== Cricetulus griseus COX2 Cytochrome c oxidase subunit 2 [Q8WBA9] ==

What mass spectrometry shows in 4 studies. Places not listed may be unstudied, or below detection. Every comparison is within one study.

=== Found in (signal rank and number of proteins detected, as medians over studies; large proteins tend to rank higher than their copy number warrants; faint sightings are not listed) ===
- CHO-K1GS cells	#1000 of 4700 (1 study)
- V79 cells	#990 of 2200 (1 study)
- CHO-K1 cells	#1500 of 5000 (2 studies, 1000 to 2000)

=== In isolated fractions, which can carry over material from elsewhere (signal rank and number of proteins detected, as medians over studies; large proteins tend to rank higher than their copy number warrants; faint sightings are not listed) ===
- CHO cells, subcellular fractions pooled	#1200 of 4600 (1 study)